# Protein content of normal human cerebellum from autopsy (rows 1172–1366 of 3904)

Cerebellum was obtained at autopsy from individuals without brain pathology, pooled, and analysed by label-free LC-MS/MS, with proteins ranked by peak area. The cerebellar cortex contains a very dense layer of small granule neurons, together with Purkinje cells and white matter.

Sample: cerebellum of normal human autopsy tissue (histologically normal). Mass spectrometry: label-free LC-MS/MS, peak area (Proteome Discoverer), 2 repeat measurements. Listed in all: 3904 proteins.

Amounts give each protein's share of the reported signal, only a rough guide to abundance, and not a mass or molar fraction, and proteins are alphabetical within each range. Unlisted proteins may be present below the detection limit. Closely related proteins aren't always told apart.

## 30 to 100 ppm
gene name	protein
ACAA2	3-ketoacyl-CoA thiolase, mitochondrial
ACO1	Cytoplasmic aconitate hydratase
AGL	Glycogen debranching enzyme
AK3	GTP:AMP phosphotransferase AK3, mitochondrial
ANKFY1	Rabankyrin-5
AP3D1	AP-3 complex subunit delta-1
APPL1	DCC-interacting protein 13-alpha
ARHGEF7	Rho guanine nucleotide exchange factor 7
ARRB1	Beta-arrestin-1
ATP2C1	Calcium-transporting ATPase type 2C member 1
ATP5IF1	ATPase inhibitor, mitochondrial
ATP6AP1	V-type proton ATPase subunit S1
BROX	BRO1 domain-containing protein BROX
CAPN1	Calpain-1 catalytic subunit
CAPN2	Calpain-2 catalytic subunit
CBX3	Chromobox protein homolog 3
CD99L2	CD99 antigen-like protein 2
CDKN1B	Cyclin-dependent kinase inhibitor 1B
CELF1	CUGBP Elav-like family member 1
CHL1	Neural cell adhesion molecule L1-like protein
CHMP6	Charged multivesicular body protein 6
CNTNAP2	Contactin-associated protein-like 2
COA3	Cytochrome c oxidase assembly factor 3 homolog, mitochondrial
COASY	Bifunctional coenzyme A synthase
COPS6	COP9 signalosome complex subunit 6
CPNE4	Copine-4
CPNE5	Copine-5
CPNE6	Copine-6
CPNE7	Copine-7
CPNE8	Copine-8
CPNE9	Copine-9
CRIP2	Cysteine-rich protein 2
CRK	Adapter molecule crk
CSE1L	Exportin-2
CSNK2B	Casein kinase II subunit beta
CTBP2	C-terminal-binding protein 2
CTNNA2	Catenin alpha-2
CYB5A	Cytochrome b5
DBN1	Drebrin
DPYSL4	Dihydropyrimidinase-related protein 4
DTD1	D-aminoacyl-tRNA deacylase 1
ECI1	Enoyl-CoA delta isomerase 1, mitochondrial
EFTUD2	116 kDa U5 small nuclear ribonucleoprotein component
EIF5A	Eukaryotic translation initiation factor 5A-1
ELAVL2	ELAV-like protein 2
ELOB	Elongin-B
ERC1	ELKS/Rab6-interacting/CAST family member 1
FAM241B	Protein FAM241B
FAM98B	Protein FAM98B
FARSA	Phenylalanine--tRNA ligase alpha subunit
FAU	Ubiquitin-like FUBI-ribosomal protein eS30 fusion protein
FIS1	Mitochondrial fission 1 protein
FKBP3	Peptidyl-prolyl cis-trans isomerase FKBP3
FYN	Tyrosine-protein kinase Fyn
GABARAPL2	Gamma-aminobutyric acid receptor-associated protein-like 2
GABRA6	Gamma-aminobutyric acid receptor subunit alpha-6
GABRB3	Gamma-aminobutyric acid receptor subunit beta-3
GJA1	Gap junction alpha-1 protein
GLS2	Glutaminase liver isoform, mitochondrial
GNL1	Guanine nucleotide-binding protein-like 1
GPX1	Glutathione peroxidase 1
GRIA4	Glutamate receptor 4
GRID1	Glutamate receptor ionotropic, delta-1
GRN	Progranulin
GSK3A	Glycogen synthase kinase-3 alpha
GTF2I	General transcription factor II-I
HADH	Hydroxyacyl-coenzyme A dehydrogenase, mitochondrial
HDAC2	Histone deacetylase 2
HPX	Hemopexin
HSD17B4	Peroxisomal multifunctional enzyme type 2
HYOU1	Hypoxia up-regulated protein 1
IGLC2	Immunoglobulin lambda constant 2
IGLL5	Immunoglobulin lambda-like polypeptide 5
IGSF21	Immunoglobulin superfamily member 21
INCENP	Inner centromere protein
IPO5	Importin-5
KCNAB2	Voltage-gated potassium channel subunit beta-2
KGD4	Alpha-ketoglutarate dehydrogenase component 4
KLC1	Kinesin light chain 1
KLC2	Kinesin light chain 2
KRT17	Keratin, type I cytoskeletal 17
LONP1	Lon protease homolog, mitochondrial
LRRC47	Leucine-rich repeat-containing protein 47
LYN	Tyrosine-protein kinase Lyn
MACF1	Microtubule-actin cross-linking factor 1, isoforms 1/2/3/4/5
MAP3K3	Mitogen-activated protein kinase kinase kinase 3
MAPK10	Mitogen-activated protein kinase 10
MGST1	Microsomal glutathione S-transferase 1
MLC1	Membrane protein MLC1
MMAA	Methylmalonic aciduria type A protein, mitochondrial
MSRB2	Methionine-R-sulfoxide reductase B2, mitochondrial
MTSS2	Protein MTSS 2
MTX2	Metaxin-2
MYDGF	Myeloid-derived growth factor
MYH14	Myosin-14
MYO5B	Unconventional myosin-Vb
NCAM2	Neural cell adhesion molecule 2
NDUFA12	NADH dehydrogenase [ubiquinone] 1 alpha subcomplex subunit 12
NDUFA7	NADH dehydrogenase [ubiquinone] 1 alpha subcomplex subunit 7
NECAP1	Adaptin ear-binding coat-associated protein 1
NFIA	Nuclear factor 1 A-type
NFIB	Nuclear factor 1 B-type
NLGN2	Neuroligin-2
NUMA1	Nuclear mitotic apparatus protein 1
PABPC1L2A	Polyadenylate-binding protein 1-like 2
PACSIN2	Protein kinase C and casein kinase substrate in neurons protein 2
PALS2	Protein PALS2
PCYOX1	Prenylcysteine oxidase 1
PDE1A	Dual specificity calcium/calmodulin-dependent 3',5'-cyclic nucleotide phosphodiesterase 1A
PEPD	Xaa-Pro dipeptidase
PLEKHO2	Pleckstrin homology domain-containing family O member 2
PNPO	Pyridoxine-5'-phosphate oxidase
PON2	Serum paraoxonase/arylesterase 2
PPFIA1	Liprin-alpha-1
PPME1	Protein phosphatase methylesterase 1
PPP1R7	Protein phosphatase 1 regulatory subunit 7
PPP2R2A	Serine/threonine-protein phosphatase 2A 55 kDa regulatory subunit B alpha isoform
PPP2R2D	Serine/threonine-protein phosphatase 2A 55 kDa regulatory subunit B delta isoform
PPP2R5B	Serine/threonine-protein phosphatase 2A 56 kDa regulatory subunit beta isoform
PPP5C	Serine/threonine-protein phosphatase 5
PREP	Prolyl endopeptidase
PRPF19	Pre-mRNA-processing factor 19
PRPF8	Pre-mRNA-processing-splicing factor 8
PRPSAP2	Phosphoribosyl pyrophosphate synthase-associated protein 2
PSMA1	Proteasome subunit alpha type-1
PSMA7	Proteasome subunit alpha type-7
PSMA8	Proteasome subunit alpha-type 8
PSMC6	26S proteasome regulatory subunit 10B
PSMD4	26S proteasome non-ATPase regulatory subunit 4
PSMD5	26S proteasome non-ATPase regulatory subunit 5
PTGR1	Prostaglandin reductase 1
PURB	Transcriptional regulator protein Pur-beta
PZP	Pregnancy zone protein
RABEP1	Rab GTPase-binding effector protein 1
RALY	RNA-binding protein Raly
RALYL	RNA-binding Raly-like protein
RBFOX3	RNA binding protein fox-1 homolog 3
RBP1	Retinol-binding protein 1
RPL10A	Large ribosomal subunit protein uL1
RPL19	Large ribosomal subunit protein eL19
RPL21	Large ribosomal subunit protein eL21
RPL35	Large ribosomal subunit protein uL29
RPL6	Large ribosomal subunit protein eL6
RPS10	Small ribosomal subunit protein eS10
RPS12	Small ribosomal subunit protein eS12
RPS14	Small ribosomal subunit protein uS11
RPS27	Small ribosomal subunit protein eS27
RPS27L	Ribosomal protein eS27-like
RPS3	Small ribosomal subunit protein uS3
RPS5	Small ribosomal subunit protein uS7
RPS6	Small ribosomal subunit protein eS6
RPS9	Small ribosomal subunit protein uS4
RUVBL1	RuvB-like 1
SACM1L	Phosphatidylinositol-3-phosphatase SAC1
SCAMP5	Secretory carrier-associated membrane protein 5
SCCPDH	Saccharopine dehydrogenase-like oxidoreductase
SCN2A	Sodium channel protein type 2 subunit alpha
SDR39U1	Epimerase family protein SDR39U1
SEC22B	Vesicle-trafficking protein SEC22b
SH3BGRL	Adapter SH3BGRL
SH3GL3	Endophilin-A3
SLC12A7	Solute carrier family 12 member 7
SLC2A3	Solute carrier family 2, facilitated glucose transporter member 3
SND1	Staphylococcal nuclease domain-containing protein 1
SNRPA	U1 small nuclear ribonucleoprotein A
SNRPB2	U2 small nuclear ribonucleoprotein B''
SNU13	NHP2-like protein 1
SNX12	Sorting nexin-12
SRSF4	Serine/arginine-rich splicing factor 4
SRSF6	Serine/arginine-rich splicing factor 6
SRSF9	Serine/arginine-rich splicing factor 9
STOML2	Stomatin-like protein 2, mitochondrial
STXBP5	Syntaxin-binding protein 5
SURF4	Surfeit locus protein 4
SYT12	Synaptotagmin-12
SZT2	KICSTOR complex protein SZT2
TAF15	TATA-binding protein-associated factor 2N
TCEAL5	Transcription elongation factor A protein-like 5
TCEAL6	Transcription elongation factor A protein-like 6
TIMM13	Mitochondrial import inner membrane translocase subunit Tim13
TJP2	Tight junction protein 2
TLN1	Talin-1
TM9SF2	Transmembrane 9 superfamily member 2
TMEM163	Transmembrane protein 163
TMEM205	Transmembrane protein 205
TOLLIP	Toll-interacting protein
TPR	Nucleoprotein TPR
TPT1	Translationally-controlled tumor protein
UBA3	NEDD8-activating enzyme E1 catalytic subunit
VAT1	Synaptic vesicle membrane protein VAT-1 homolog
VCL	Vinculin
VTA1	Vacuolar protein sorting-associated protein VTA1 homolog
WARS1	Tryptophan--tRNA ligase, cytoplasmic
XPNPEP1	Xaa-Pro aminopeptidase 1
YES1	Tyrosine-protein kinase Yes